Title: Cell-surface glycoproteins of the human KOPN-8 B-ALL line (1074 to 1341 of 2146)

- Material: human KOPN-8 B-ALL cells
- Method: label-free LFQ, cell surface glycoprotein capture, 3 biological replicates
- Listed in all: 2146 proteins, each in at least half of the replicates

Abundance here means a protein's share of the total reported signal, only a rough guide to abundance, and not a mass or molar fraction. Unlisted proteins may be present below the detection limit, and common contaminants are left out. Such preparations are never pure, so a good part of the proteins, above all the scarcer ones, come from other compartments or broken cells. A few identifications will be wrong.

rank,gene,accession,protein_name,abundance (ppm),seen_in
1074,HK1,P19367,Hexokinase-1,61,3/3
1075,NGLY1,Q96IV0,Peptide-N(4)-(N-acetyl-beta-glucosaminyl)asparagine amidase,61,3/3
1076,XAB2,Q9HCS7,Pre-mRNA-splicing factor SYF1,61,3/3
1077,FCGRT,P55899,IgG receptor FcRn large subunit p51,61,3/3
1078,DNAJB6,O75190,DnaJ homolog subfamily B member 6,61,3/3
1079,AHSA1,O95433,Activator of 90 kDa heat shock protein ATPase homolog 1,61,3/3
1080,TOMM70,O94826,Mitochondrial import receptor subunit TOM70,61,3/3
1081,SRPRA,P08240,Signal recognition particle receptor subunit alpha,60,3/3
1082,CDC5L,Q99459,Cell division cycle 5-like protein,60,3/3
1083,UCK2,Q9BZX2,Uridine-cytidine kinase 2,60,3/3
1084,PPM1F,P49593,Protein phosphatase 1F,60,3/3
1085,EIF3G,O75821,Eukaryotic translation initiation factor 3 subunit G,60,3/3
1086,RER1,O15258,Protein RER1,60,3/3
1087,SLC12A4,Q9UP95,Solute carrier family 12 member 4,60,3/3
1088,SPTLC1,O15269,Serine palmitoyltransferase 1,60,3/3
1089,CD82,P27701,CD82 antigen,60,3/3
1090,NOP53,Q9NZM5,Ribosome biogenesis protein NOP53,60,3/3
1091,DAGLB,Q8NCG7,Diacylglycerol lipase-beta,60,3/3
1092,MTPN,P58546,Myotrophin,59,3/3
1093,LARP1,Q6PKG0,La-related protein 1,59,3/3
1094,TTYH2,Q9BSA4,Protein tweety homolog 2,59,2/3
1095,DBN1,Q16643,Drebrin,59,3/3
1096,ABCF1,Q8NE71,ATP-binding cassette sub-family F member 1,59,3/3
1097,LILRB1,Q8NHL6,Leukocyte immunoglobulin-like receptor subfamily B member 1,59,3/3
1098,GSTP1,P09211,Glutathione S-transferase P,58,3/3
1099,TRIP12,Q14669,E3 ubiquitin-protein ligase TRIP12,58,3/3
1100,BCLAF1,Q9NYF8,Bcl-2-associated transcription factor 1,58,3/3
1101,CNDP2,Q96KP4,Cytosolic non-specific dipeptidase,58,3/3
1102,RANBP1,P43487,Ran-specific GTPase-activating protein,58,3/3
1103,HSD17B11,Q8NBQ5,Estradiol 17-beta-dehydrogenase 11,58,3/3
1104,ARID1A,O14497,AT-rich interactive domain-containing protein 1A,58,3/3
1105,DHCR24,Q15392,Delta(24)-sterol reductase,58,3/3
1106,FAF2,Q96CS3,FAS-associated factor 2,57,3/3
1107,STK10,O94804,Serine/threonine-protein kinase 10,57,3/3
1108,RAB9A,P51151,Ras-related protein Rab-9A,57,3/3
1109,AP1M1,Q9BXS5,AP-1 complex subunit mu-1,57,3/3
1110,EEF1B2,P24534,Elongation factor 1-beta,57,3/3
1111,TYK2,P29597,Non-receptor tyrosine-protein kinase TYK2,57,3/3
1112,RAB33B,Q9H082,Ras-related protein Rab-33B,56,2/3
1113,CACYBP,Q9HB71,Calcyclin-binding protein,56,3/3
1114,PTPN1,P18031,Tyrosine-protein phosphatase non-receptor type 1,56,3/3
1115,LRRC59,Q96AG4,Leucine-rich repeat-containing protein 59,56,3/3
1116,CENPC,Q03188,Centromere protein C,56,3/3
1117,IL21R,Q9HBE5,Interleukin-21 receptor,56,3/3
1118,BTN3A2,P78410,Butyrophilin subfamily 3 member A2,56,3/3
1119,GRB2,P62993,Growth factor receptor-bound protein 2,56,3/3
1120,DDX41,Q9UJV9,Probable ATP-dependent RNA helicase DDX41,56,3/3
1121,DPYSL2,Q16555,Dihydropyrimidinase-related protein 2,55,3/3
1122,HMGB2,P26583,High mobility group protein B2,55,3/3
1123,ACLY,P53396,ATP-citrate synthase,55,3/3
1124,CCDC51,Q96ER9,Mitochondrial potassium channel,55,3/3
1125,TARDBP,Q13148,TAR DNA-binding protein 43,55,3/3
1126,DDX1,Q92499,ATP-dependent RNA helicase DDX1,55,3/3
1127,IGLL1,P15814,Immunoglobulin lambda-like polypeptide 1,55,3/3
1128,EMC1,Q8N766,ER membrane protein complex subunit 1,54,3/3
1129,KCNA3,P22001,Potassium voltage-gated channel subfamily A member 3,54,3/3
1130,HM13,Q8TCT9,Signal peptide peptidase,54,3/3
1131,SUPT6H,Q7KZ85,Transcription elongation factor SPT6,54,3/3
1132,ACSL4,O60488,Long-chain-fatty-acid--CoA ligase 4,54,3/3
1133,KIF2C,Q99661,Kinesin-like protein KIF2C,54,3/3
1134,TIMM50,Q3ZCQ8,Mitochondrial import inner membrane translocase subunit TIM50,53,3/3
1135,CTCF,P49711,Transcriptional repressor CTCF,53,3/3
1136,ARFGEF1,Q9Y6D6,Brefeldin A-inhibited guanine nucleotide-exchange protein 1,53,3/3
1137,AQR,O60306,RNA helicase aquarius,53,3/3
1138,PFAS,O15067,Phosphoribosylformylglycinamidine synthase,53,3/3
1139,BTN3A3,O00478,Butyrophilin subfamily 3 member A3,53,3/3
1140,EPB41,P11171,Protein 4.1,53,3/3
1141,LRIG1,Q96JA1,Leucine-rich repeats and immunoglobulin-like domains protein 1,53,3/3
1142,EDC4,Q6P2E9,Enhancer of mRNA-decapping protein 4,53,3/3
1143,NDUFA13,Q9P0J0,NADH dehydrogenase [ubiquinone] 1 alpha subcomplex subunit 13,53,3/3
1144,GALNT1,Q10472,Polypeptide N-acetylgalactosaminyltransferase 1,53,3/3
1145,SLC52A2,Q9HAB3,"Solute carrier family 52, riboflavin transporter, member 2",52,2/3
1146,POLRMT,O00411,"DNA-directed RNA polymerase, mitochondrial",52,3/3
1147,ZC3H18,Q86VM9,Zinc finger CCCH domain-containing protein 18,52,3/3
1148,NCAPG2,Q86XI2,Condensin-2 complex subunit G2,52,3/3
1149,SURF4,O15260,Surfeit locus protein 4,52,2/3
1150,EIF4G1,Q04637,Eukaryotic translation initiation factor 4 gamma 1,52,3/3
1151,NEK7,Q8TDX7,Serine/threonine-protein kinase Nek7,52,3/3
1152,SF3B6,Q9Y3B4,Splicing factor 3B subunit 6,52,3/3
1153,PIK3AP1,Q6ZUJ8,Phosphoinositide 3-kinase adapter protein 1,52,3/3
1154,GMPS,P49915,GMP synthase [glutamine-hydrolyzing],51,3/3
1155,MAIP1,Q8WWC4,"m-AAA protease-interacting protein 1, mitochondrial",51,3/3
1156,TCL1A,P56279,T-cell leukemia/lymphoma protein 1A,51,3/3
1157,CBFB,Q13951,Core-binding factor subunit beta,51,3/3
1158,MAP2K3,P46734,Dual specificity mitogen-activated protein kinase kinase 3,51,3/3
1159,NUBP2,Q9Y5Y2,Cytosolic Fe-S cluster assembly factor NUBP2,51,3/3
1160,RCSD1,Q6JBY9,CapZ-interacting protein,51,3/3
1161,NGFR,P08138,Tumor necrosis factor receptor superfamily member 16,51,3/3
1162,TRNT1,Q96Q11,"CCA tRNA nucleotidyltransferase 1, mitochondrial",51,3/3
1163,MRPS15,P82914,Small ribosomal subunit protein uS15m,51,3/3
1164,GRWD1,Q9BQ67,Glutamate-rich WD repeat-containing protein 1,51,3/3
1165,C1orf159,Q96HA4,Uncharacterized protein C1orf159,51,2/3
1166,DNM1L,O00429,Dynamin-1-like protein,51,3/3
1167,ACOT7,O00154,Cytosolic acyl coenzyme A thioester hydrolase,50,3/3
1168,SYMPK,Q92797,Symplekin,50,3/3
1169,MLH1,P40692,DNA mismatch repair protein Mlh1,50,3/3
1170,ZNF22,P17026,Zinc finger protein 22,50,3/3
1171,GNB2,P62879,Guanine nucleotide-binding protein G(I)/G(S)/G(T) subunit beta-2,50,3/3
1172,RSL1D1,O76021,Ribosomal L1 domain-containing protein 1,50,3/3
1173,LIG3,P49916,DNA ligase 3,50,3/3
1174,SAFB,Q15424,Scaffold attachment factor B1,50,3/3
1175,RPS15,P62841,Small ribosomal subunit protein uS19,50,3/3
1176,ECPAS,Q5VYK3,Proteasome adapter and scaffold protein ECM29,50,3/3
1177,RO60,P10155,RNA-binding protein RO60,50,3/3
1178,UPF2,Q9HAU5,Regulator of nonsense transcripts 2,50,3/3
1179,TUBA1A,Q71U36,Tubulin alpha-1A chain,50,3/3
1180,EIF4G2,P78344,Eukaryotic translation initiation factor 4 gamma 2,50,3/3
1181,MTA1,Q13330,Metastasis-associated protein MTA1,49,3/3
1182,PALS2,Q9NZW5,Protein PALS2,49,3/3
1183,NUCB2,P80303,Nucleobindin-2,49,3/3
1184,CLN6,Q9NWW5,Ceroid-lipofuscinosis neuronal protein 6,49,3/3
1185,HSP90AB2P,Q58FF8,Putative heat shock protein HSP 90-beta 2,49,2/3
1186,DNAJC11,Q9NVH1,DnaJ homolog subfamily C member 11,49,3/3
1187,OAT,P04181,"Ornithine aminotransferase, mitochondrial",49,3/3
1188,FAR1,Q8WVX9,Fatty acyl-CoA reductase 1,49,3/3
1189,PPP6C,O00743,Serine/threonine-protein phosphatase 6 catalytic subunit,49,3/3
1190,UTP18,Q9Y5J1,U3 small nucleolar RNA-associated protein 18 homolog,49,3/3
1191,GRK6,P43250,G protein-coupled receptor kinase 6,49,3/3
1192,COX5A,P20674,"Cytochrome c oxidase subunit 5A, mitochondrial",49,3/3
1193,TIMM23/TIMM23B,O14925,Mitochondrial import inner membrane translocase subunit Tim23,49,3/3
1194,ANTXR2,P58335,Anthrax toxin receptor 2,48,3/3
1195,GARS1,P41250,Glycine--tRNA ligase,48,3/3
1196,ERGIC2,Q96RQ1,Endoplasmic reticulum-Golgi intermediate compartment protein 2,48,3/3
1197,EXOSC10,Q01780,Exosome complex component 10,48,3/3
1198,MRPL15,Q9P015,Large ribosomal subunit protein uL15m,48,3/3
1199,G3BP1,Q13283,Ras GTPase-activating protein-binding protein 1,48,3/3
1200,ARHGDIB,P52566,Rho GDP-dissociation inhibitor 2,48,3/3
1201,STK26,Q9P289,Serine/threonine-protein kinase 26,48,3/3
1202,PLPP1,O14494,Phospholipid phosphatase 1,48,3/3
1203,SNRPA,P09012,U1 small nuclear ribonucleoprotein A,48,3/3
1204,PDIA4,P13667,Protein disulfide-isomerase A4,48,3/3
1205,PPP6R1,Q9UPN7,Serine/threonine-protein phosphatase 6 regulatory subunit 1,48,3/3
1206,QSOX2,Q6ZRP7,Sulfhydryl oxidase 2,48,3/3
1207,UBR5,O95071,E3 ubiquitin-protein ligase UBR5,48,3/3
1208,UTP6,Q9NYH9,U3 small nucleolar RNA-associated protein 6 homolog,48,3/3
1209,ASMTL,O95671,Probable bifunctional dTTP/UTP pyrophosphatase/methyltransferase protein,48,3/3
1210,RAB3GAP2,Q9H2M9,Rab3 GTPase-activating protein non-catalytic subunit,48,3/3
1211,PTCD3,Q96EY7,Small ribosomal subunit protein mS39,47,3/3
1212,DDB1,Q16531,DNA damage-binding protein 1,47,3/3
1213,SLC25A20,O43772,Mitochondrial carnitine/acylcarnitine carrier protein,47,2/3
1214,BCR,P11274,Breakpoint cluster region protein,47,3/3
1215,NDUFA12,Q9UI09,NADH dehydrogenase [ubiquinone] 1 alpha subcomplex subunit 12,47,3/3
1216,PHIP,Q8WWQ0,PH-interacting protein,47,3/3
1217,PYCR1,P32322,"Pyrroline-5-carboxylate reductase 1, mitochondrial",47,3/3
1218,TES,Q9UGI8,Testin,47,3/3
1219,OXA1L,Q15070,Mitochondrial inner membrane protein OXA1L,47,3/3
1220,SUPT5H,O00267,Transcription elongation factor SPT5,47,3/3
1221,FCMR,O60667,Immunoglobulin mu Fc receptor,47,2/3
1222,GNAI1,P63096,Guanine nucleotide-binding protein G(i) subunit alpha-1,47,3/3
1223,L2HGDH,Q9H9P8,"L-2-hydroxyglutarate dehydrogenase, mitochondrial",47,3/3
1224,ERLIN1,O75477,Erlin-1,47,3/3
1225,SRPRB,Q9Y5M8,Signal recognition particle receptor subunit beta,47,3/3
1226,FEN1,P39748,Flap endonuclease 1,46,3/3
1227,TBRG4,Q969Z0,FAST kinase domain-containing protein 4,46,3/3
1228,SIGIRR,Q6IA17,Single Ig IL-1-related receptor,46,3/3
1229,POLD3,Q15054,DNA polymerase delta subunit 3,46,3/3
1230,DCK,P27707,Deoxycytidine kinase,46,3/3
1231,MTOR,P42345,Serine/threonine-protein kinase mTOR,46,3/3
1232,ANXA11,P50995,Annexin A11,46,3/3
1233,DYSF,O75923,Dysferlin,46,3/3
1234,CWC22,Q9HCG8,Pre-mRNA-splicing factor CWC22 homolog,46,3/3
1235,MTREX,P42285,Exosome RNA helicase MTR4,46,3/3
1236,GOLM2,Q6P4E1,Protein GOLM2,46,3/3
1237,ZFR,Q96KR1,Zinc finger RNA-binding protein,46,3/3
1238,TMED9,Q9BVK6,Transmembrane emp24 domain-containing protein 9,46,3/3
1239,S100A9,P06702,Protein S100-A9,45,2/3
1240,CEMIP2,Q9UHN6,Cell surface hyaluronidase CEMIP2,45,3/3
1241,TFB2M,Q9H5Q4,"Dimethyladenosine transferase 2, mitochondrial",45,3/3
1242,CPT1A,P50416,"Carnitine O-palmitoyltransferase 1, liver isoform",45,3/3
1243,COX6C,P09669,Cytochrome c oxidase subunit 6C,45,3/3
1244,NUP155,O75694,Nuclear pore complex protein Nup155,45,3/3
1245,SDAD1,Q9NVU7,Protein SDA1 homolog,45,2/3
1246,ZNF207,O43670,BUB3-interacting and GLEBS motif-containing protein ZNF207,45,3/3
1247,KIFC1,Q9BW19,Kinesin-like protein KIFC1,45,3/3
1248,TOMM22,Q9NS69,Mitochondrial import receptor subunit TOM22 homolog,45,3/3
1249,RAP2C,Q9Y3L5,Ras-related protein Rap-2c,45,3/3
1250,ACAD9,Q9H845,"Complex I assembly factor ACAD9, mitochondrial",44,3/3
1251,TFB1M,Q8WVM0,"Dimethyladenosine transferase 1, mitochondrial",44,3/3
1252,KCNQ5,Q9NR82,Potassium voltage-gated channel subfamily KQT member 5,44,3/3
1253,ITFG1,Q8TB96,T-cell immunomodulatory protein,44,3/3
1254,OGDH,Q02218,2-oxoglutarate dehydrogenase complex component E1,44,3/3
1255,RHOT2,Q8IXI1,Mitochondrial Rho GTPase 2,44,3/3
1256,ARL8B,Q9NVJ2,ADP-ribosylation factor-like protein 8B,44,3/3
1257,FASTKD2,Q9NYY8,"FAST kinase domain-containing protein 2, mitochondrial",44,3/3
1258,AHCY,P23526,Adenosylhomocysteinase,44,3/3
1259,SEPTIN2,Q15019,Septin-2,44,3/3
1260,AKAP8L,Q9ULX6,A-kinase anchor protein 8-like,44,3/3
1261,TPP2,P29144,Tripeptidyl-peptidase 2,44,3/3
1262,PSME1,Q06323,Proteasome activator complex subunit 1,44,3/3
1263,SMARCB1,Q12824,SWI/SNF-related matrix-associated actin-dependent regulator of chromatin subfamily B member 1,44,3/3
1264,LRRC8B,Q6P9F7,Volume-regulated anion channel subunit LRRC8B,44,3/3
1265,PSMD13,Q9UNM6,26S proteasome non-ATPase regulatory subunit 13,43,3/3
1266,URB2,Q14146,Unhealthy ribosome biogenesis protein 2 homolog,43,3/3
1267,ARF6,P62330,ADP-ribosylation factor 6,43,3/3
1268,CCAR1,Q8IX12,Cell division cycle and apoptosis regulator protein 1,43,3/3
1269,IMPDH2,P12268,Inosine-5'-monophosphate dehydrogenase 2,43,3/3
1270,IPO11,Q9UI26,Importin-11,43,3/3
1271,LAS1L,Q9Y4W2,Ribosomal biogenesis protein LAS1L,43,3/3
1272,CERS2,Q96G23,Ceramide synthase 2,43,3/3
1273,ZC3H7A,Q8IWR0,Zinc finger CCCH domain-containing protein 7A,43,3/3
1274,CNP,P09543,"2',3'-cyclic-nucleotide 3'-phosphodiesterase",43,3/3
1275,EARS2,Q5JPH6,"Nondiscriminating glutamyl-tRNA synthetase EARS2, mitochondrial",43,3/3
1276,MTHFD1L,Q6UB35,"Monofunctional C1-tetrahydrofolate synthase, mitochondrial",43,3/3
1277,FAM111B,Q6SJ93,Serine protease FAM111B,43,3/3
1278,RAB35,Q15286,Ras-related protein Rab-35,43,3/3
1279,KTN1,Q86UP2,Kinectin,43,3/3
1280,CSNK2A3/CSNK2A1,Q8NEV1,Casein kinase II subunit alpha 3,43,3/3
1281,SELL,P14151,L-selectin,42,3/3
1282,APBB1IP,Q7Z5R6,Amyloid beta A4 precursor protein-binding family B member 1-interacting protein,42,3/3
1283,USP10,Q14694,Ubiquitin carboxyl-terminal hydrolase 10,42,3/3
1284,CPNE1,Q99829,Copine-1,42,3/3
1285,RARS2,Q5T160,"Probable arginine--tRNA ligase, mitochondrial",42,3/3
1286,RRM2,P31350,Ribonucleoside-diphosphate reductase subunit M2,42,3/3
1287,EIF2B4,Q9UI10,Translation initiation factor eIF2B subunit delta,42,3/3
1288,ARID2,Q68CP9,AT-rich interactive domain-containing protein 2,42,3/3
1289,HSD17B4,P51659,Peroxisomal multifunctional enzyme type 2,42,3/3
1290,ACOT9,Q9Y305,"Acyl-coenzyme A thioesterase 9, mitochondrial",42,3/3
1291,IL2RG,P31785,Cytokine receptor common subunit gamma,42,3/3
1292,SRP14,P37108,Signal recognition particle 14 kDa protein,42,3/3
1293,NDUFV1,P49821,"NADH dehydrogenase [ubiquinone] flavoprotein 1, mitochondrial",42,3/3
1294,PSMD12,O00232,26S proteasome non-ATPase regulatory subunit 12,42,3/3
1295,STIP1,P31948,Stress-induced-phosphoprotein 1,42,3/3
1296,NUDC,Q9Y266,Nuclear migration protein nudC,42,3/3
1297,PPP2R5D,Q14738,Serine/threonine-protein phosphatase 2A 56 kDa regulatory subunit delta isoform,41,3/3
1298,ARHGAP4,P98171,Rho GTPase-activating protein 4,41,3/3
1299,IQGAP2,Q13576,Ras GTPase-activating-like protein IQGAP2,41,3/3
1300,CLIC1,O00299,Chloride intracellular channel protein 1,41,3/3
1301,LARS2,Q15031,"Leucine--tRNA ligase, mitochondrial",41,3/3
1302,CALU,O43852,Calumenin,41,3/3
1303,CHD1,O14646,Chromodomain-helicase-DNA-binding protein 1,41,3/3
1304,AP2A1,O95782,AP-2 complex subunit alpha-1,41,3/3
1305,CHCHD3,Q9NX63,MICOS complex subunit MIC19,41,3/3
1306,DENND3,A2RUS2,DENN domain-containing protein 3,41,3/3
1307,NDUFA4,O00483,Cytochrome c oxidase subunit NDUFA4,41,2/3
1308,PSME2,Q9UL46,Proteasome activator complex subunit 2,40,3/3
1309,SF3B5,Q9BWJ5,Splicing factor 3B subunit 5,40,3/3
1310,ITPA,Q9BY32,Inosine triphosphate pyrophosphatase,40,3/3
1311,LRP6,O75581,Low-density lipoprotein receptor-related protein 6,40,3/3
1312,WDR36,Q8NI36,WD repeat-containing protein 36,40,2/3
1313,ASCC3,Q8N3C0,Activating signal cointegrator 1 complex subunit 3,40,3/3
1314,COQ5,Q5HYK3,"2-methoxy-6-polyprenyl-1,4-benzoquinol methylase, mitochondrial",40,3/3
1315,YARS2,Q9Y2Z4,"Tyrosine--tRNA ligase, mitochondrial",40,3/3
1316,ATAD3B,Q5T9A4,ATPase family AAA domain-containing protein 3B,39,3/3
1317,RRM1,P23921,Ribonucleoside-diphosphate reductase large subunit,39,3/3
1318,RBM5,P52756,RNA-binding protein 5,39,3/3
1319,NOP14,P78316,Nucleolar protein 14,39,3/3
1320,GK/GK3,P32189,Glycerol kinase,39,3/3
1321,TDRD15,B5MCY1,Tudor domain-containing protein 15,39,3/3
1322,ATP6V1H,Q9UI12,V-type proton ATPase subunit H,39,3/3
1323,SLC16A3,O15427,Monocarboxylate transporter 4,39,3/3
1324,DEK,P35659,Protein DEK,39,3/3
1325,NUDT21,O43809,Cleavage and polyadenylation specificity factor subunit 5,39,3/3
1326,ZMPSTE24,O75844,CAAX prenyl protease 1 homolog,39,3/3
1327,NOC4L,Q9BVI4,Nucleolar complex protein 4 homolog,39,3/3
1328,NDUFA6,P56556,NADH dehydrogenase [ubiquinone] 1 alpha subcomplex subunit 6,39,3/3
1329,SENP3,Q9H4L4,Sentrin-specific protease 3,39,3/3
1330,GPX7,Q96SL4,Glutathione peroxidase 7,38,3/3
1331,PPP6R3,Q5H9R7,Serine/threonine-protein phosphatase 6 regulatory subunit 3,38,3/3
1332,PML,P29590,Protein PML,38,3/3
1333,MARCKSL1,P49006,MARCKS-related protein,38,3/3
1334,WDHD1,O75717,WD repeat and HMG-box DNA-binding protein 1,38,3/3
1335,PDHX,O00330,"Pyruvate dehydrogenase protein X component, mitochondrial",38,3/3
1336,LRRFIP1,Q32MZ4,Leucine-rich repeat flightless-interacting protein 1,38,3/3
1337,PPP2R2A,P63151,Serine/threonine-protein phosphatase 2A 55 kDa regulatory subunit B alpha isoform,38,3/3
1338,TOR1AIP1,Q5JTV8,Torsin-1A-interacting protein 1,38,3/3
1339,TK1,P04183,"Thymidine kinase, cytosolic",38,3/3
1340,RUNX1,Q01196,Runt-related transcription factor 1,37,3/3
1341,FN1,P02751,Fibronectin,37,3/3